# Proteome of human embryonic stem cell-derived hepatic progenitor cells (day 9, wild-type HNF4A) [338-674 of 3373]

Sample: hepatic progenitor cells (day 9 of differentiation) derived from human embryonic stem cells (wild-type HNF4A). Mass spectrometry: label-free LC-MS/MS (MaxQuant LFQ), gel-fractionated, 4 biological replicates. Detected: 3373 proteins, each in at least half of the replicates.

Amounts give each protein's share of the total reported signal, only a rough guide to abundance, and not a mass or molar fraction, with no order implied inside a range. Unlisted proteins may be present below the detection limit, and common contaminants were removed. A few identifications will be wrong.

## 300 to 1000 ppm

| gene | name |
| --- | --- |
| AARS1 | Alanine--tRNA ligase, cytoplasmic |
| ACAA2 | 3-ketoacyl-CoA thiolase, mitochondrial |
| ACADSB | Short/branched chain specific acyl-CoA dehydrogenase, mitochondrial |
| ACADVL | Very long-chain specific acyl-CoA dehydrogenase, mitochondrial |
| ACAT2 | Acetyl-CoA acetyltransferase, cytosolic |
| ACO1 | Cytoplasmic aconitate hydratase |
| ACTN1 | Alpha-actinin-1 |
| ACTR2 | Actin-related protein 2 |
| ADD1 | Alpha-adducin |
| ADH5 | Alcohol dehydrogenase class-3 |
| AK3 | GTP:AMP phosphotransferase AK3, mitochondrial |
| AKAP12 | A-kinase anchor protein 12 |
| AKR1A1 | Aldo-keto reductase family 1 member A1 |
| AKR1B1 | Aldo-keto reductase family 1 member B1 |
| AKR1B10 | Aldo-keto reductase family 1 member B10 |
| ALDH7A1 | Alpha-aminoadipic semialdehyde dehydrogenase |
| ANP32A | Acidic leucine-rich nuclear phosphoprotein 32 family member A |
| ANXA4 | Annexin A4 |
| APEX1 | DNA repair nuclease/redox regulator APEX1 |
| ARF5 | ADP-ribosylation factor 5 |
| ARHGDIA | Rho GDP-dissociation inhibitor 1 |
| ARL1 | ADP-ribosylation factor-like protein 1 |
| ARL3 | ADP-ribosylation factor-like protein 3 |
| ATIC | Bifunctional purine biosynthesis protein ATIC |
| ATP2A2 | Sarcoplasmic/endoplasmic reticulum calcium ATPase 2 |
| ATP5MF | ATP synthase F(0) complex subunit f, mitochondrial |
| ATP5MG | ATP synthase F(0) complex subunit g, mitochondrial |
| BAX | Apoptosis regulator BAX |
| BIN1 | Myc box-dependent-interacting protein 1 |
| BTF3L4 | Transcription factor BTF3 homolog 4 |
| CAMK2D | Calcium/calmodulin-dependent protein kinase type II subunit delta |
| CAPNS1 | Calpain small subunit 1 |
| CAPZA1 | F-actin-capping protein subunit alpha-1 |
| CAPZB | F-actin-capping protein subunit beta |
| CAT | Catalase |
| CBX3 | Chromobox protein homolog 3 |
| CCT2 | T-complex protein 1 subunit beta |
| CCT3 | T-complex protein 1 subunit gamma |
| CDS2 | Phosphatidate cytidylyltransferase 2 |
| CISD2 | CDGSH iron-sulfur domain-containing protein 2 |
| CLIC4 | Chloride intracellular channel protein 4 |
| CNDP2 | Cytosolic non-specific dipeptidase |
| CNPY2 | Canopy FGF signaling regulator 2 |
| COPB1 | Coatomer subunit beta |
| COPB2 | Coatomer subunit beta' |
| CPD | Carboxypeptidase D |
| CRYZ | Quinone oxidoreductase |
| CS | Citrate synthase, mitochondrial |
| CSTB | Cystatin-B |
| CTNNB1 | Catenin beta-1 |
| CUTA | Protein CutA |
| CYB5A | Cytochrome b5 |
| CYCS | Cytochrome c |
| DARS1 | Aspartate--tRNA ligase, cytoplasmic |
| DCTN1 | Dynactin subunit 1 |
| DDAH2 | Putative hydrolase DDAH2 |
| DDOST | Dolichyl-diphosphooligosaccharide--protein glycosyltransferase 48 kDa subunit |
| DHX9 | ATP-dependent RNA helicase A |
| DIABLO | Diablo IAP-binding mitochondrial protein |
| DLAT | Dihydrolipoyllysine-residue acetyltransferase component of pyruvate dehydrogenase complex, mitochondrial |
| DPP3 | Dipeptidyl peptidase 3 |
| DPYSL2 | Dihydropyrimidinase-related protein 2 |
| DUSP9 | Dual specificity protein phosphatase 9 |
| ECH1 | Delta(3,5)-Delta(2,4)-dienoyl-CoA isomerase, mitochondrial |
| ECI1 | Enoyl-CoA delta isomerase 1, mitochondrial |
| ECPAS | Proteasome adapter and scaffold protein ECM29 |
| EDC4 | Enhancer of mRNA-decapping protein 4 |
| EIF1 | Eukaryotic translation initiation factor 1 |
| EIF3M | Eukaryotic translation initiation factor 3 subunit M |
| EIF4H | Eukaryotic translation initiation factor 4H |
| EIF6 | Eukaryotic translation initiation factor 6 |
| EPHX1 | Epoxide hydrolase 1 |
| ERP44 | Endoplasmic reticulum resident protein 44 |
| ESYT1 | Extended synaptotagmin-1 |
| FABP1 | Fatty acid-binding protein, liver |
| FERMT2 | Fermitin family homolog 2 |
| FH | Fumarate hydratase, mitochondrial |
| FUBP1 | Far upstream element-binding protein 1 |
| GAA | Lysosomal alpha-glucosidase |
| GARS1 | Glycine--tRNA ligase |
| GBF1 | Golgi-specific brefeldin A-resistance guanine nucleotide exchange factor 1 |
| GLB1 | Beta-galactosidase |
| GLDC | Glycine dehydrogenase (decarboxylating), mitochondrial |
| GNB1 | Guanine nucleotide-binding protein G(I)/G(S)/G(T) subunit beta-1 |
| GOT1 | Aspartate aminotransferase, cytoplasmic |
| GRHPR | Glyoxylate reductase/hydroxypyruvate reductase |
| GUK1 | Guanylate kinase |
| H1-4/H1-3 | Histone H1.4 |
| H2BC14/H2BC15/H2BC9/… | Histone H2B type 1-M |
| H3BN98 | 40S ribosomal protein S15a |
| HADH | Hydroxyacyl-coenzyme A dehydrogenase, mitochondrial |
| HDHD3 | Haloacid dehalogenase-like hydrolase domain-containing protein 3 |
| HEBP1 | Heme-binding protein 1 |
| HEXB | Beta-hexosaminidase subunit beta |
| HNRNPA3 | Heterogeneous nuclear ribonucleoprotein A3 |
| HNRNPD | Heterogeneous nuclear ribonucleoprotein D0 |
| HNRNPH1 | Heterogeneous nuclear ribonucleoprotein H |
| HSPA4 | Heat shock 70 kDa protein 4 |
| IMPDH2 | Inosine-5'-monophosphate dehydrogenase 2 |
| ISOC2 | Isochorismatase domain-containing protein 2 |
| JUP | Junction plakoglobin |
| LAMP1 | Lysosome-associated membrane glycoprotein 1 |
| LAMTOR1 | Ragulator complex protein LAMTOR1 |
| LAMTOR3 | Ragulator complex protein LAMTOR3 |
| LAP3 | Cytosol aminopeptidase |
| LASP1 | LIM and SH3 domain protein 1 |
| LIN28A | Protein lin-28 homolog A |
| LSM2 | U6 snRNA-associated Sm-like protein LSm2 |
| LSM8 | U6 snRNA-associated Sm-like protein LSm8 |
| LYPLA2 | Acyl-protein thioesterase 2 |
| MAPK1 | Mitogen-activated protein kinase 1 |
| MAPRE1 | Microtubule-associated protein RP/EB family member 1 |
| MFGE8 | Lactadherin |
| NACA | Nascent polypeptide-associated complex subunit alpha |
| NAP1L4 | Nucleosome assembly protein 1-like 4 |
| NIPSNAP1 | Protein NipSnap homolog 1 |
| NOMO2/NOMO3 | BOS complex subunit NOMO2 |
| NRAS | GTPase NRas |
| NSDHL | Sterol-4-alpha-carboxylate 3-dehydrogenase, decarboxylating |
| NUTF2 | Nuclear transport factor 2 |
| OGDH | 2-oxoglutarate dehydrogenase complex component E1 |
| OLA1 | Obg-like ATPase 1 |
| OTUB1 | Ubiquitin thioesterase OTUB1 |
| PAICS | Bifunctional phosphoribosylaminoimidazole carboxylase/phosphoribosylaminoimidazole succinocarboxamide synthetase |
| PC | Pyruvate carboxylase, mitochondrial |
| PCBD1 | Pterin-4-alpha-carbinolamine dehydratase |
| PCMT1 | Protein-L-isoaspartate(D-aspartate) O-methyltransferase |
| PDCD6 | Programmed cell death protein 6 |
| PDCD6IP | Programmed cell death 6-interacting protein |
| PDHB | Pyruvate dehydrogenase E1 component subunit beta, mitochondrial |
| PDLIM1 | PDZ and LIM domain protein 1 |
| PDXDC1 | Pyridoxal-dependent decarboxylase domain-containing protein 1 |
| PDZK1/PDZK1P1 | Na(+)/H(+) exchange regulatory cofactor NHE-RF3 |
| PELP1 | Proline-, glutamic acid- and leucine-rich protein 1 |
| PFAS | Phosphoribosylformylglycinamidine synthase |
| PGLS | 6-phosphogluconolactonase |
| PGM1 | Phosphoglucomutase-1 |
| PLIN3 | Perilipin-3 |
| PLS3 | Plastin-3 |
| PODXL | Podocalyxin |
| PPP1CA | Serine/threonine-protein phosphatase PP1-alpha catalytic subunit |
| PRKCSH | Glucosidase 2 subunit beta |
| PSMA3 | Proteasome subunit alpha type-3 |
| PSMA4 | Proteasome subunit alpha type-4 |
| PSMC2 | 26S proteasome regulatory subunit 7 |
| PSMC4 | 26S proteasome regulatory subunit 6B |
| PSMC5 | 26S proteasome regulatory subunit 8 |
| PSMC6 | 26S proteasome regulatory subunit 10B |
| PSMD1 | 26S proteasome non-ATPase regulatory subunit 1 |
| PSMD14 | 26S proteasome non-ATPase regulatory subunit 14 |
| PSMD3 | 26S proteasome non-ATPase regulatory subunit 3 |
| PSMD6 | 26S proteasome non-ATPase regulatory subunit 6 |
| PSPH | Phosphoserine phosphatase |
| PUDP | Pseudouridine-5'-phosphatase |
| PYGL | Glycogen phosphorylase, liver form |
| QDPR | Dihydropteridine reductase |
| RAC1 | Ras-related C3 botulinum toxin substrate 1 |
| RAD23B | UV excision repair protein RAD23 homolog B |
| RANBP1 | Ran-specific GTPase-activating protein |
| RPL13 | Large ribosomal subunit protein eL13 |
| RPL13A | Large ribosomal subunit protein uL13 |
| RPL17 | Large ribosomal subunit protein uL22 |
| RPL18 | Large ribosomal subunit protein eL18 |
| RPL22 | Large ribosomal subunit protein eL22 |
| RPL35 | Large ribosomal subunit protein uL29 |
| RPL4 | Large ribosomal subunit protein uL4 |
| RPL6 | Large ribosomal subunit protein eL6 |
| RPL7A | Large ribosomal subunit protein eL8 |
| RPLP0/RPLP0P6 | Large ribosomal subunit protein uL10 |
| RPLP1 | Large ribosomal subunit protein P1 |
| RPS21 | Small ribosomal subunit protein eS21 |
| RPS28 | Small ribosomal subunit protein eS28 |
| RPS4X/RPS4Y1 | Small ribosomal subunit protein eS4, X isoform |
| RPS5 | Small ribosomal subunit protein uS7 |
| RPS8 | Small ribosomal subunit protein eS8 |
| RRBP1 | Ribosome-binding protein 1 |
| SCP2 | Sterol carrier protein 2 |
| SEC24A | Protein transport protein Sec24A |
| SEC24C | Protein transport protein Sec24C |
| SEC61A1 | Protein transport protein Sec61 subunit alpha isoform 1 |
| SF3B3 | Splicing factor 3B subunit 3 |
| SFXN1 | Sideroflexin-1 |
| SH3BGRL3 | SH3 domain-binding glutamic acid-rich-like protein 3 |
| SHMT2 | Serine hydroxymethyltransferase, mitochondrial |
| SLC16A1 | Monocarboxylate transporter 1 |
| SLC2A1 | Solute carrier family 2, facilitated glucose transporter member 1 |
| SLC7A5 | Large neutral amino acids transporter small subunit 1 |
| SNRNP200 | U5 small nuclear ribonucleoprotein 200 kDa helicase |
| SNRPD2 | Small nuclear ribonucleoprotein Sm D2 |
| SNRPD3 | Small nuclear ribonucleoprotein Sm D3 |
| SNX12 | Sorting nexin-12 |
| SNX3 | Sorting nexin-3 |
| SRSF3 | Serine/arginine-rich splicing factor 3 |
| SSB | Lupus La protein |
| SSBP1 | Single-stranded DNA-binding protein, mitochondrial |
| SSR4 | Translocon-associated protein subunit delta |
| ST13/ST13P5/ST13P4 | Hsc70-interacting protein |
| STIP1 | Stress-induced-phosphoprotein 1 |
| SUB1 | Activated RNA polymerase II transcriptional coactivator p15 |
| SULT1A3 | Sulfotransferase 1A3 |
| SURF4 | Surfeit locus protein 4 |
| TNPO1 | Transportin-1 |
| TPP1 | Tripeptidyl-peptidase 1 |
| TRAP1 | Heat shock protein 75 kDa, mitochondrial |
| TXNDC5 | Thioredoxin domain-containing protein 5 |
| TXNRD1 | Thioredoxin reductase 1, cytoplasmic |
| UBE2V1 | Ubiquitin-conjugating enzyme E2 variant 1 |
| UQCRC1 | Cytochrome b-c1 complex subunit 1, mitochondrial |
| UQCRC2 | Cytochrome b-c1 complex subunit 2, mitochondrial |
| USO1 | General vesicular transport factor p115 |
| USP7 | Ubiquitin carboxyl-terminal hydrolase 7 |
| VBP1 | Prefoldin subunit 3 |
| VDAC2 | Non-selective voltage-gated ion channel VDAC2 |
| VPS25 | Vacuolar protein-sorting-associated protein 25 |
| WDR1 | WD repeat-containing protein 1 |

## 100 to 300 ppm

| gene name | name |
| --- | --- |
| ACTR3 | Actin-related protein 3 |
| ACY1 | Aminoacylase-1 |
| ADD3 | Gamma-adducin |
| ANXA11 | Annexin A11 |
| AP2B1 | AP-2 complex subunit beta |
| APMAP | Adipocyte plasma membrane-associated protein |
| ARPC2 | Actin-related protein 2/3 complex subunit 2 |
| ATP5ME | ATP synthase F(0) complex subunit e, mitochondrial |
| BAG6 | Large proline-rich protein BAG6 |
| CACYBP | Calcyclin-binding protein |
| CALU | Calumenin |
| CARHSP1 | Calcium-regulated heat-stable protein 1 |
| CCAR2 | Cell cycle and apoptosis regulator protein 2 |
| CCT8 | T-complex protein 1 subunit theta |
| CIAPIN1 | Anamorsin |
| CKAP4 | Cytoskeleton-associated protein 4 |
| CLDN6 | Claudin-6 |
| CLIP1 | CAP-Gly domain-containing linker protein 1 |
| CLUH | Clustered mitochondria protein homolog |
| COPE | Coatomer subunit epsilon |
| COX4I1 | Cytochrome c oxidase subunit 4 isoform 1, mitochondrial |
| COX5A | Cytochrome c oxidase subunit 5A, mitochondrial |
| CPVL | Probable serine carboxypeptidase CPVL |
| CRABP2 | Cellular retinoic acid-binding protein 2 |
| CRK | Adapter molecule crk |
| DBI | Acyl-CoA-binding protein |
| DDX17 | Probable ATP-dependent RNA helicase DDX17 |
| DLD | Dihydrolipoyl dehydrogenase, mitochondrial |
| FIS1 | Mitochondrial fission 1 protein |
| FKBP3 | Peptidyl-prolyl cis-trans isomerase FKBP3 |
| GALM | Galactose mutarotase |
| GATD3 | Glutamine amidotransferase-like class 1 domain-containing protein 3, mitochondrial |
| GLRX5 | Glutaredoxin-related protein 5, mitochondrial |
| GNAI2 | Guanine nucleotide-binding protein G(i) subunit alpha-2 |
| GOLGB1 | Golgin subfamily B member 1 |
| GOLT1B | Vesicle transport protein GOT1B |
| GRB2 | Growth factor receptor-bound protein 2 |
| GSTZ1 | Maleylacetoacetate isomerase |
| HDGF | Hepatoma-derived growth factor |
| HMGCS1 | Hydroxymethylglutaryl-CoA synthase, cytoplasmic |
| HNRNPR | Heterogeneous nuclear ribonucleoprotein R |
| HSD17B12 | Very-long-chain 3-oxoacyl-CoA reductase |
| HSP90AB2P | Putative heat shock protein HSP 90-beta 2 |
| IPO5 | Importin-5 |
| KARS1 | Lysine--tRNA ligase |
| KRT18 | Keratin, type I cytoskeletal 18 |
| LETM1 | Mitochondrial proton/calcium exchanger protein |
| LGALS3 | Galectin-3 |
| LRPAP1 | Alpha-2-macroglobulin receptor-associated protein |
| LRRC59 | Leucine-rich repeat-containing protein 59 |
| LSM4 | U6 snRNA-associated Sm-like protein LSm4 |
| LTA4H | Leukotriene A-4 hydrolase |
| LYPLA1 | Acyl-protein thioesterase 1 |
| MACF1 | Microtubule-actin cross-linking factor 1, isoforms 1/2/3/4/5 |
| MAP1B | Microtubule-associated protein 1B |
| MGST3 | Glutathione S-transferase 3, mitochondrial |
| MIA3 | Transport and Golgi organization protein 1 homolog |
| MOB1A | MOB kinase activator 1A |
| MYDGF | Myeloid-derived growth factor |
| NAP1L1 | Nucleosome assembly protein 1-like 1 |
| NDUFA5 | NADH dehydrogenase [ubiquinone] 1 alpha subcomplex subunit 5 |
| NPC2 | NPC intracellular cholesterol transporter 2 |
| NSFL1C | NSFL1 cofactor p47 |
| NUCB1 | Nucleobindin-1 |
| NUDT16 | U8 snoRNA-decapping enzyme |
| PAFAH1B2 | Platelet-activating factor acetylhydrolase IB subunit alpha2 |
| PAPSS1 | Bifunctional 3'-phosphoadenosine 5'-phosphosulfate synthase 1 |
| PCBP2 | Poly(rC)-binding protein 2 |
| PDHA1 | Pyruvate dehydrogenase E1 component subunit alpha, somatic form, mitochondrial |
| PFDN2 | Prefoldin subunit 2 |
| PFN2 | Profilin-2 |
| PPA1 | Inorganic pyrophosphatase |
| PPP2CA/PPP2CB | Serine/threonine-protein phosphatase 2A catalytic subunit alpha isoform |
| PPT1 | Palmitoyl-protein thioesterase 1 |
| PRCP | Lysosomal Pro-X carboxypeptidase |
| PRMT1 | Protein arginine N-methyltransferase 1 |
| PSMC1 | 26S proteasome regulatory subunit 4 |
| PSMD5 | 26S proteasome non-ATPase regulatory subunit 5 |
| PSMD8 | 26S proteasome non-ATPase regulatory subunit 8 |
| PSME1 | Proteasome activator complex subunit 1 |
| PSME2 | Proteasome activator complex subunit 2 |
| QPRT | Nicotinate-nucleotide pyrophosphorylase [carboxylating] |
| RAP2C | Ras-related protein Rap-2c |
| RARS1 | Arginine--tRNA ligase, cytoplasmic |
| RCN1 | Reticulocalbin-1 |
| RPL10A | Large ribosomal subunit protein uL1 |
| RPL23 | Large ribosomal subunit protein uL14 |
| RPL23A | Large ribosomal subunit protein uL23 |
| RPL3 | Large ribosomal subunit protein uL3 |
| RPL31 | Large ribosomal subunit protein eL31 |
| RPL38 | Large ribosomal subunit protein eL38 |
| RPS11 | Small ribosomal subunit protein uS17 |
| RPS2 | Small ribosomal subunit protein uS5 |
| RPS6 | Small ribosomal subunit protein eS6 |
| RTN3 | Reticulon-3 |
| SARNP | SAP domain-containing ribonucleoprotein |
| SARS1 | Serine--tRNA ligase, cytoplasmic |
| SEC23A | Protein transport protein Sec23A |
| SERPINB1 | Leukocyte elastase inhibitor |
| SF3B2 | Splicing factor 3B subunit 2 |
| SMARCA4 | SWI/SNF-related matrix-associated actin-dependent regulator of chromatin subfamily A member 4 |
| SNX2 | Sorting nexin-2 |
| STMN1 | Stathmin |
| STOM | Stomatin |
| STRAP | Serine-threonine kinase receptor-associated protein |
| SUCLG2 | Succinate--CoA ligase [GDP-forming] subunit beta, mitochondrial |
| TFRC | Transferrin receptor protein 1 |
| TM9SF2 | Transmembrane 9 superfamily member 2 |
| TM9SF3 | Transmembrane 9 superfamily member 3 |
| TMED9 | Transmembrane emp24 domain-containing protein 9 |
| TPD52 | Tumor protein D52 |
| TPP2 | Tripeptidyl-peptidase 2 |
| TUBA1A | Tubulin alpha-1A chain |
| TUBB2B | Tubulin beta-2B chain |
| TUFM | Elongation factor Tu, mitochondrial |
| TWF2 | Twinfilin-2 |
| TXNL1 | Thioredoxin-like protein 1 |
| UBE2O | (E3-independent) E2 ubiquitin-conjugating enzyme |
| USP9X | Ubiquitin carboxyl-terminal hydrolase 9X |
| WARS1 | Tryptophan--tRNA ligase, cytoplasmic |
| XPO1 | Exportin-1 |
| YBX1 | Y-box-binding protein 1 |